Toxoplasma gondii TGGT1_285500 hypothetical protein

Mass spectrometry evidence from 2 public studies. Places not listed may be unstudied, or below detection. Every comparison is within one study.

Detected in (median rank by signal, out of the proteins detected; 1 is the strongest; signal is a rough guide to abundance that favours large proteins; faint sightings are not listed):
- tachyzoites — no. 2900 of 5300 (1 study)

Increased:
- iron depletion (deferoxamine) vs control — Toxoplasma gondii GT1 tachyzoites purified from infected human foreskin fibroblast cultures — 1.6× (n=3)

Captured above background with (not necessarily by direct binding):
- CRMPB-TurboID biotinylation vs untagged control — streptavidin pull-downs from extracellular Toxoplasma gondii RH tachyzoites after biotin labelling — quantified only in CRMPB-TurboID (n=2)